PA2379, Probable oxidoreductase, Pseudomonas aeruginosa

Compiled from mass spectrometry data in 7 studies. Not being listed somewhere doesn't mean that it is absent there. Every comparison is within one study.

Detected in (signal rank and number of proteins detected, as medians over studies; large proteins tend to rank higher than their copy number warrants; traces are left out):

• cultured cells (Pseudomonas aeruginosa with Pseudomonas phage phiKZ) — no. 1600 of 3000 (2 studies, 1600 to 1700)
• cultured cells — no. 1800 of 3500 (6 studies, 720 to 2600)

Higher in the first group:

• Pseudomonas aeruginosa PAO1 cells; 10 µM D3 vs DMSO: 2.4-fold (n=4)

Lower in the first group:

• Pseudomonas aeruginosa clinical isolate LESB58 grown in cation-adjusted Mueller-Hinton broth; carbenicillin (4 h) vs untreated 4 h control: 1.6-fold (n=4)